Culture broth of Acinetobacter johnsonii 2P08AA grown with or without the cleanroom detergent Kleenol 30

Kleenol 30 is an alkaline floor detergent, containing nonylphenol ethoxylate surfactants, that is used in NASA spacecraft assembly cleanrooms. A cleanroom-floor isolate, Acinetobacter johnsonii 2P08AA, was grown on ethanol in diluted M9 minimal medium with iron, either with 0.1% v/v Kleenol 30 or without it. Cell-free broth from each culture was then profiled by gas chromatography–time-of-flight mass spectrometry.

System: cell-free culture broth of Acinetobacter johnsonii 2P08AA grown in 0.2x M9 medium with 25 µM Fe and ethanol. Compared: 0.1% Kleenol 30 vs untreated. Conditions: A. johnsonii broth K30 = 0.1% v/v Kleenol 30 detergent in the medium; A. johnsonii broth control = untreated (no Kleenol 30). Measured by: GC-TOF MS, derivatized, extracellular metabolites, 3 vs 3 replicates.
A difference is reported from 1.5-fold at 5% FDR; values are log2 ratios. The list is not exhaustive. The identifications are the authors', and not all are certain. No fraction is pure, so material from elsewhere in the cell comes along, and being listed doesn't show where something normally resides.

Of 179 compounds tested, 14 were higher and 2 lower in “A. johnsonii broth K30” than in “A. johnsonii broth control”.

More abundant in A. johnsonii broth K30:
Gluconic acid: +6.1, 3/3 agree; Mannose: +6.0, 3/3 agree; Galactonic acid: +5.8, 3/3 agree; Glyceric acid: +5.3, 3/3 agree; Gluconic acid lactone: +4.9, 3/3 agree; Galactose: +4.8, 3/3 agree; Pantothenic acid: +3.0, 3/3 agree; 2-Hydroxybutyric acid: +2.8, 3/3 agree; Oxalic acid: +2.6, 3/3 agree; Tartaric acid: +2.5, 3/3 agree; Ethanolamine: +2.5, 3/3 agree; Fructose: +2.4, 3/3 agree; Threonic acid: +1.7, 3/3 agree; Pseudouridine: +1.2, 3/3 agree.

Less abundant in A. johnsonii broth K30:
Phenylacetic acid: -2.5, 3/3 agree; 3-Hydroxybenzoic acid: -1.2, 3/3 agree.

Among the largest increases are sugar acids (gluconic, galactonic and glyceric acid, and gluconolactone) and the sugars mannose and galactose. Broth from detergent-treated cultures of a second Acinetobacter species shows a similar pattern. No detergent-containing medium without cells was measured, so part of these increases could come from the detergent formulation itself rather than from bacterial metabolism.